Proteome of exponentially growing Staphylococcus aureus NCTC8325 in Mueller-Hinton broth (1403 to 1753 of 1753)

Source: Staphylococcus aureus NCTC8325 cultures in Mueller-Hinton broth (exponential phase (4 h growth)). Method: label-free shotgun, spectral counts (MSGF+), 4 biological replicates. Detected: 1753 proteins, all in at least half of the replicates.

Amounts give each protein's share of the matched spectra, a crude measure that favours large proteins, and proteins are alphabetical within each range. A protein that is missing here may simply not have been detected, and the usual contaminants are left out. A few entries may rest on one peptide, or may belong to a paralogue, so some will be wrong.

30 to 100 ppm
id,protein_name
arsC,Arsenate reductase
crtM,"4,4'-diapophytoene synthase"
crtQ,"4,4'-diaponeurosporenoate glycosyltransferase"
isdB,Iron-regulated surface determinant protein B
lacR,Lactose phosphotransferase system repressor
lgt,Phosphatidylglycerol--prolipoprotein diacylglyceryl transferase
mazE,Antitoxin MazE
mnhD1,Na(+)/H(+) antiporter subunit D1
mnhE1,Na(+)/H(+) antiporter subunit E1
mnhE2,Putative antiporter subunit mnhE2
mnhG1,Na(+)/H(+) antiporter subunit G1
mnmM,tRNA (mnm(5)s(2)U34)-methyltransferase
mraY,Phospho-N-acetylmuramoyl-pentapeptide-transferase
nnrD,ADP-dependent (S)-NAD(P)H-hydrate dehydratase
rpmJ,Large ribosomal subunit protein bL36
SAOUHSC_01463,UPF0398 protein SAOUHSC_01463
SAOUHSC_02241,Uncharacterized leukocidin-like protein 1
SAOUHSC_02243,Uncharacterized leukocidin-like protein 2
SAOUHSC_02296,Protein SprT-like
sarV,HTH-type transcriptional regulator SarV
sarX,HTH-type transcriptional regulator SarX
scn,Staphylococcal complement inhibitor
scpB,Segregation and condensation protein B
spxH,ClpXP adapter protein SpxH
tmcAL,tRNA(Met) cytidine acetate ligase
YP_498630.1,hypothetical protein SAOUHSC_00024
YP_498647.1,hypothetical protein SAOUHSC_00041
YP_498650.1,hypothetical protein SAOUHSC_00044
YP_498652.1,hypothetical protein SAOUHSC_00046
YP_498714.1,capsular polysaccharide biosynthesis protein
YP_498728.1,cap5O protein/UDP-N-acetyl-D-mannosaminuronic acid dehydrogenase
YP_498744.1,hypothetical protein SAOUHSC_00145
YP_498882.1,hypothetical protein SAOUHSC_00292
YP_498910.1,NADPH-dependent FMN reductase
YP_498947.1,hypothetical protein SAOUHSC_00358
YP_498994.1,hypothetical protein SAOUHSC_00408
YP_499016.1,hypothetical protein SAOUHSC_00433
YP_499017.1,LysR family transcriptional regulator
YP_499021.1,alpha amylase family protein
YP_499029.1,Orn/Lys/Arg decarboxylase
YP_499074.1,hypothetical protein SAOUHSC_00501
YP_499129.1,hypothetical protein SAOUHSC_00557
YP_499227.1,ABC transporter permease
YP_499282.1,hypothetical protein SAOUHSC_00723
YP_499283.1,chorismate binding protein
YP_499298.1,hypothetical protein SAOUHSC_00738
YP_499341.1,hypothetical protein SAOUHSC_00784
YP_499362.1,hypothetical protein SAOUHSC_00806
YP_499423.1,D-alanine transfer protein DltB
YP_499450.1,hypothetical protein SAOUHSC_00897
YP_499501.1,hypothetical protein SAOUHSC_00948
YP_499530.1,hypothetical protein SAOUHSC_00977
YP_499532.1,hypothetical protein SAOUHSC_00979
YP_499533.1,"1,4-dihydroxy-2-naphthoate octaprenyltransferase"
YP_499537.1,hypothetical protein SAOUHSC_00984
YP_499616.1,hypothetical protein SAOUHSC_01070
YP_499793.1,CDP-diacylglycerol--glycerol-3-phosphate 3-phosphatidyltransferase
YP_499821.1,hypothetical protein SAOUHSC_01290
YP_499893.1,anthranilate synthase component I
YP_499909.1,hypothetical protein SAOUHSC_01382
YP_499911.1,PhoU family transcriptional regulator
YP_499965.1,hypothetical protein SAOUHSC_01440
YP_500042.1,phage tail tape meausure protein
YP_500057.1,hypothetical protein SAOUHSC_01541
YP_500095.1,hypothetical protein SAOUHSC_01579
YP_500115.1,hypothetical protein SAOUHSC_01600
YP_500162.1,hypothetical protein SAOUHSC_01650
YP_500196.1,coproporphyrinogen III oxidase
YP_500204.1,hypothetical protein SAOUHSC_01694
YP_500222.1,hypothetical protein SAOUHSC_01712
YP_500337.1,hypothetical protein SAOUHSC_01831
YP_500346.1,transglycosylase domain-containing protein
YP_500352.1,hypothetical protein SAOUHSC_01847
YP_500366.1,hypothetical protein SAOUHSC_01863
YP_500369.1,hypothetical protein SAOUHSC_01866
YP_500414.1,hypothetical protein SAOUHSC_01913
YP_500424.1,hypothetical protein SAOUHSC_01923
YP_500447.1,ABC transporter
YP_500478.1,sensor histidine kinase
YP_500488.1,ABC transporter permease
YP_500537.1,phage head protein
YP_500581.1,phage family integrase
YP_500620.1,hypothetical protein SAOUHSC_02130
YP_500644.1,ABC transporter ATP-binding protein
YP_500667.1,phi PVL orfs 18-19-like protein
YP_500729.1,hypothetical protein SAOUHSC_02246
YP_500788.1,hypothetical protein SAOUHSC_02309
YP_500798.1,hypothetical protein SAOUHSC_02319
YP_500803.1,hypothetical protein SAOUHSC_02324
YP_500814.1,hypothetical protein SAOUHSC_02335
YP_500892.1,hypothetical protein SAOUHSC_02420
YP_500941.1,hypothetical protein SAOUHSC_02473
YP_500994.1,hypothetical protein SAOUHSC_02530
YP_501009.1,molybdenum transport ATP-binding protein ModC
YP_501052.1,hypothetical protein SAOUHSC_02590
YP_501060.1,hex regulon repressor
YP_501069.1,hypothetical protein SAOUHSC_02608
YP_501079.1,hypothetical protein SAOUHSC_02618
YP_501090.1,EmrB/QacA family drug resistance transporter
YP_501153.1,hypothetical protein SAOUHSC_02691
YP_501160.1,amino acid ABC transporter permease
YP_501195.1,hypothetical protein SAOUHSC_02733
YP_501212.1,hypothetical protein SAOUHSC_02753
YP_501215.1,hypothetical protein SAOUHSC_02756
YP_501261.1,fibronectin binding protein B
YP_501277.1,hypothetical protein SAOUHSC_02819
YP_501303.1,hypothetical protein SAOUHSC_02845
YP_501345.1,hypothetical protein SAOUHSC_02892
YP_501358.1,hypothetical protein SAOUHSC_02905
YP_501373.1,alpha-acetolactate decarboxylase
YP_501384.1,hypothetical protein SAOUHSC_02931
YP_501389.1,hypothetical protein SAOUHSC_02936
YP_501445.1,methionine sulfoxide reductase A
YP_501475.1,hypothetical protein SAOUHSC_03026

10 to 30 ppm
gene_or_accession,protein
acyP,Acylphosphatase
ald1,Alanine dehydrogenase 1
alr2,Alanine racemase 2
aroD,3-dehydroquinate dehydratase
asp1,Accessory Sec system protein Asp1
atpB,ATP synthase subunit a
bshC,Putative cysteine ligase BshC
chp,Chemotaxis inhibitory protein
essB,Type VII secretion system protein EssB
essE,Type VII secretion system protein EsaE
graX,Auxiliary protein GraX
hisA,1-(5-phosphoribosyl)-5-[(5-phosphoribosylamino)methylideneamino] imidazole-4-carboxamide isomerase
hptR,Transcriptional regulatory protein HptR
hptS,Sensor protein kinase HptS
isdC,Iron-regulated surface determinant protein C
lipL,Octanoyl-[GcvH]:protein N-octanoyltransferase
lytS,Sensor histidine kinase/phosphatase LytS
metN1,Methionine import ATP-binding protein MetN 1
mnhA1,Na(+)/H(+) antiporter subunit A1
mnhG2,Putative antiporter subunit mnhG2
mscL,Large-conductance mechanosensitive channel
nadD,Probable nicotinate-nucleotide adenylyltransferase
norG,HTH-type transcriptional regulator NorG
nreB,Oxygen sensor histidine kinase NreB
pcrB,Heptaprenylglyceryl phosphate synthase
plsY,Glycerol-3-phosphate acyltransferase
prp,Ribosomal processing cysteine protease Prp
queG,Epoxyqueuosine reductase
rnpA,Ribonuclease P protein component
SAOUHSC_00052,Uncharacterized lipoprotein SAOUHSC_00052
SAOUHSC_00053,Uncharacterized lipoprotein SAOUHSC_00053
SAOUHSC_00172,Uncharacterized protein SAOUHSC_00172
SAOUHSC_00567,UPF0382 membrane protein SAOUHSC_00567
SAOUHSC_00689,UPF0178 protein SAOUHSC_00689
SAOUHSC_01072,UPF0298 protein SAOUHSC_01072
SAOUHSC_02004,Nucleoside triphosphate/diphosphate phosphatase
SAOUHSC_02103,UPF0421 protein SAOUHSC_02103
SAOUHSC_02355,UPF0340 protein SAOUHSC_02355
SAOUHSC_02621,Putative 3-methyladenine DNA glycosylase
SAOUHSC_02645,Uncharacterized HTH-type transcriptional regulator SAOUHSC_02645
SAOUHSC_02783,Uncharacterized protein SAOUHSC_02783
SAOUHSC_02788,Uncharacterized lipoprotein SAOUHSC_02788
SAOUHSC_02897,HTH-type transcriptional regulator SAOUHSC_02897
sarZ,HTH-type transcriptional regulator SarZ
sbnH,2-[(L-alanin-3-ylcarbamoyl)methyl]-2-hydroxybutanedioate decarboxylase
scpA,Segregation and condensation protein A
srtB,Sortase B
ssl1,Staphylococcal superantigen-like 1
tdcB,L-threonine dehydratase catabolic TdcB
trpB,Tryptophan synthase beta chain
trpC,Indole-3-glycerol phosphate synthase
tyrA,Prephenate dehydrogenase
ugtP,Processive diacylglycerol beta-glucosyltransferase
uppP,Undecaprenyl-diphosphatase
ureA,Urease subunit gamma
ureB,Urease subunit beta
ureC,Urease subunit alpha
YP_498620.1,hypothetical protein SAOUHSC_00013
YP_498621.1,hypothetical protein SAOUHSC_00014
YP_498643.1,hypothetical protein SAOUHSC_00037
YP_498665.1,myosin-cross-reactive antigen
YP_498696.1,GntR family transcriptional regulator
YP_498698.1,purine nucleoside phosphorylase
YP_498705.1,phosphonate ABC transporter substrate-binding protein
YP_498706.1,hypothetical protein SAOUHSC_00106
YP_498716.1,capsular polysaccharide biosynthesis protein Cap8C
YP_498717.1,capsular polysaccharide biosynthesis protein Cap5D
YP_498718.1,capsular polysaccharide biosynthesis protein Cap5E
YP_498719.1,capsular polysaccharide biosynthesis protein Cap8F
YP_498721.1,capsular polysaccharide biosynthesis protein O-acetyl transferase Cap5H
YP_498724.1,capsular polysaccharide biosynthesis protein Cap5K
YP_498733.1,hypothetical protein SAOUHSC_00133
YP_498737.1,hypothetical protein SAOUHSC_00137
YP_498755.1,hypothetical protein SAOUHSC_00156
YP_498761.1,hypothetical protein SAOUHSC_00163
YP_498771.1,M23/M37 peptidase domain-containing protein
YP_498779.1,hypothetical protein SAOUHSC_00182
YP_498805.1,PTS system glucose-specific transporter subunit IIBC
YP_498837.1,hypothetical protein SAOUHSC_00242
YP_498880.1,hypothetical protein SAOUHSC_00290
YP_498894.1,hypothetical protein SAOUHSC_00304
YP_498900.1,PTS system ascorbate-specific transporter subunit IIC
YP_498903.1,hypothetical protein SAOUHSC_00313
YP_498920.1,hypothetical protein SAOUHSC_00331
YP_498929.1,"bifunctional homocysteine S-methyltransferase/5,10-methylenetetrahydrofolate reductase"
YP_498934.1,hypothetical protein SAOUHSC_00345
YP_498965.1,hypothetical protein SAOUHSC_00376
YP_498987.1,hypothetical protein SAOUHSC_00400
YP_499014.1,hypothetical protein SAOUHSC_00430
YP_499019.1,glutamate synthase subunit beta
YP_499119.1,hypothetical protein SAOUHSC_00547
YP_499123.1,hypothetical protein SAOUHSC_00551
YP_499128.1,proline/betaine transporter
YP_499140.1,hypothetical protein SAOUHSC_00572
YP_499151.1,hypothetical protein SAOUHSC_00584
YP_499173.1,hypothetical protein SAOUHSC_00610
YP_499194.1,hypothetical protein SAOUHSC_00633
YP_499202.1,teichoic acid biosynthesis protein
YP_499232.1,hypothetical protein SAOUHSC_00673
YP_499235.1,hypothetical protein SAOUHSC_00676
YP_499251.1,hypothetical protein SAOUHSC_00692
YP_499270.1,hypothetical protein SAOUHSC_00711
YP_499272.1,hypothetical protein SAOUHSC_00713
YP_499275.1,hypothetical protein SAOUHSC_00716
YP_499294.1,hypothetical protein SAOUHSC_00734
YP_499340.1,hypothetical protein SAOUHSC_00783
YP_499356.1,hypothetical protein SAOUHSC_00800
YP_499381.1,hypothetical protein SAOUHSC_00826
YP_499408.1,hypothetical protein SAOUHSC_00854
YP_499476.1,hypothetical protein SAOUHSC_00923
YP_499482.1,oligopeptide ABC transporter ATP-binding protein
YP_499492.1,hypothetical protein SAOUHSC_00939
YP_499515.1,hypothetical protein SAOUHSC_00962
YP_499528.1,hypothetical protein SAOUHSC_00975
YP_499529.1,hypothetical protein SAOUHSC_00976
YP_499580.1,cytochrome d ubiquinol oxidase subunit I
YP_499619.1,hypothetical protein SAOUHSC_01073
YP_499647.1,succinate dehydrogenase cytochrome b-558 subunit
YP_499700.1,hypothetical protein SAOUHSC_01160
YP_499705.1,uracil permease
YP_499734.1,fatty acid biosynthesis transcriptional regulator
YP_499808.1,hypothetical protein SAOUHSC_01275
YP_499819.1,hypothetical protein SAOUHSC_01288
YP_499856.1,hypothetical protein SAOUHSC_01326
YP_499885.1,hypothetical protein SAOUHSC_01358
YP_499902.1,hypothetical protein SAOUHSC_01375
YP_499984.1,Holliday junction-specific endonuclease
YP_500020.1,ATP-dependent DNA helicase RecQ
YP_500022.1,ferredoxin
YP_500037.1,SLT orf 488-like protein
YP_500063.1,hypothetical protein SAOUHSC_01547
YP_500068.1,bacteriophage L54a deoxyuridine 5-triphosphate nucleotidohydrolase
YP_500087.1,hypothetical protein SAOUHSC_01572
YP_500097.1,bacteriophage integrase
YP_500111.1,hypothetical protein SAOUHSC_01596
YP_500124.1,hypothetical protein SAOUHSC_01609
YP_500163.1,50S ribosomal protein L33
YP_500237.1,hypothetical protein SAOUHSC_01728
YP_500265.1,hypothetical protein SAOUHSC_01760
YP_500286.1,hypothetical protein SAOUHSC_01781
YP_500308.1,hypothetical protein SAOUHSC_01803
YP_500336.1,hypothetical protein SAOUHSC_01830
YP_500401.1,hypothetical protein SAOUHSC_01900
YP_500416.1,hypothetical protein SAOUHSC_01915
YP_500421.1,hypothetical protein SAOUHSC_01920
YP_500502.1,A/G-specific adenine glycosylase
YP_500503.1,hypothetical protein SAOUHSC_02006
YP_500520.1,bifunctional autolysin
YP_500552.1,phi PVL orf 52-like protein
YP_500564.1,single-strand DNA-binding protein
YP_500571.1,phi PV83 orf 10-like protein
YP_500603.1,DNA polymerase IV
YP_500638.1,hypothetical protein SAOUHSC_02148
YP_500641.1,hypothetical protein SAOUHSC_02151
YP_500666.1,phage minor structural protein
YP_500668.1,tail length tape measure protein
YP_500690.1,hypothetical protein SAOUHSC_02205
YP_500704.1,phi ETA orf 20-like protein
YP_500746.1,accessory gene regulator protein A
YP_500757.1,MutS domain-containing protein
YP_500764.1,acetolactate synthase large subunit
YP_500799.1,hypothetical protein SAOUHSC_02320
YP_500800.1,hypothetical protein SAOUHSC_02321
YP_500877.1,hypothetical protein SAOUHSC_02401
YP_500910.1,hypothetical protein SAOUHSC_02442
YP_500940.1,hypothetical protein SAOUHSC_02472
YP_500944.1,hypothetical protein SAOUHSC_02476
YP_500980.1,hypothetical protein SAOUHSC_02515
YP_500985.1,sugar transporter
YP_501004.1,molybdopterin-guanine dinucleotide biosynthesis protein MobB
YP_501008.1,hypothetical protein SAOUHSC_02545
YP_501031.1,hypothetical protein SAOUHSC_02570
YP_501058.1,hypothetical protein SAOUHSC_02596
YP_501066.1,hypothetical protein SAOUHSC_02605
YP_501074.1,hypothetical protein SAOUHSC_02613
YP_501081.1,hypothetical protein SAOUHSC_02620
YP_501083.1,sodium/glutamate symporter
YP_501086.1,hypothetical protein SAOUHSC_02625
YP_501121.1,hypothetical protein SAOUHSC_02659
YP_501125.2,hypothetical protein SAOUHSC_02663
YP_501143.1,nitrate reductase subunit alpha
YP_501154.1,hypothetical protein SAOUHSC_02692
YP_501189.1,hypothetical protein SAOUHSC_02726
YP_501202.1,amino acid ABC transporter permease
YP_501211.1,hypothetical protein SAOUHSC_02752
YP_501273.1,hypothetical protein SAOUHSC_02815
YP_501294.1,hypothetical protein SAOUHSC_02836
YP_501323.1,hypothetical protein SAOUHSC_02867
YP_501339.1,hypothetical protein SAOUHSC_02886
YP_501344.1,hypothetical protein SAOUHSC_02891
YP_501351.1,hypothetical protein SAOUHSC_02898
YP_501360.1,hypothetical protein SAOUHSC_02907
YP_501394.1,anaerobic ribonucleoside triphosphate reductase
YP_501405.1,ABC transporter ATP-binding protein
YP_501406.1,nisin susceptibility-associated sensor histidine kinase
YP_501418.1,ornithine carbamoyltransferase
YP_501425.1,hypothetical protein SAOUHSC_02974
YP_501433.1,hypothetical protein SAOUHSC_02984
YP_501444.1,hypothetical protein SAOUHSC_02995
YP_501449.1,capsular polysaccharide biosynthesis protein CapA
YP_501465.1,hypothetical protein SAOUHSC_03016
YP_501484.1,ABC transporter ATP-binding protein

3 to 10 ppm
id,protein_name
asp3,Accessory Sec system protein Asp3
fdhD,Sulfur carrier protein FdhD
ilvA,L-threonine dehydratase biosynthetic IlvA
lytN,Probable cell wall hydrolase LytN
mnhA2,Putative antiporter subunit mnhA2
qoxC,Probable quinol oxidase subunit 3
sbnF,2-[(L-alanin-3-ylcarbamoyl)methyl]-3-(2-aminoethylcarbamoyl)-2-hydroxypropanoate synthase
sbnI,ATP-dependent L-serine kinase SbnI
sspP,Staphopain A
YP_498661.1,hypothetical protein SAOUHSC_00056
YP_498727.1,cap5N protein/UDP-glucose 4-epimerase
YP_498749.1,ornithine aminotransferase
YP_498783.1,lipoprotein
YP_498857.1,hypothetical protein SAOUHSC_00264
YP_498871.1,hypothetical protein SAOUHSC_00279
YP_498892.1,hypothetical protein SAOUHSC_00302
YP_498980.1,superantigen-like protein
YP_499208.1,hypothetical protein SAOUHSC_00648
YP_499221.1,hypothetical protein SAOUHSC_00662
YP_499242.1,hypothetical protein SAOUHSC_00683
YP_499312.1,hypothetical protein SAOUHSC_00753
YP_499510.1,hypothetical protein SAOUHSC_00957
YP_499849.1,aspartate kinase
YP_500413.1,hypothetical protein SAOUHSC_01912
YP_500451.1,lantibiotic epidermin biosynthesis protein EpiB
YP_500540.1,phage head morphogenesis protein
YP_500554.1,phi PVL orf 50-like protein
YP_500563.1,phi PV83 orf 19-like protein
YP_500565.1,hypothetical protein SAOUHSC_02072
YP_500602.1,hypothetical protein SAOUHSC_02110
YP_500605.1,RNA methyltransferase
YP_501142.1,nitrate reductase subunit beta
YP_501232.1,transporter
YP_501376.1,hypothetical protein SAOUHSC_02923
YP_501432.1,hypothetical protein SAOUHSC_02983